**SNARE-like superfamily protein (At1g15370) in Arabidopsis thaliana [AT1G15370]**

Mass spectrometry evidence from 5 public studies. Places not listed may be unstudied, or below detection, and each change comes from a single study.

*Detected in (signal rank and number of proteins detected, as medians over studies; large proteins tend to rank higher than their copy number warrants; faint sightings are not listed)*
* root  #4300 of 7800 (2 studies, 3000 to 5600)

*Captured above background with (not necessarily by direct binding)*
* TPLATE-GFP pull-down vs Col-0 control — anti-GFP pull-downs from 4-day-old Arabidopsis thaliana seedlings — quantified only in TPLATE-GFP (n=3)
* TML-GFP pull-down vs Col-0 control pull-down — anti-GFP pull-downs from 5-day-old Arabidopsis thaliana seedlings — 49x (n=3)

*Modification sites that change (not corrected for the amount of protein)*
* K100 ubiquitination (K-ε-GG) (AT1G15370): dexamethasone (10 µM, 6 h, VND7 induction) vs mock, in VND7-VP16-GR line — 10-day-old Arabidopsis thaliana seedlings — 2.3x higher (n=4)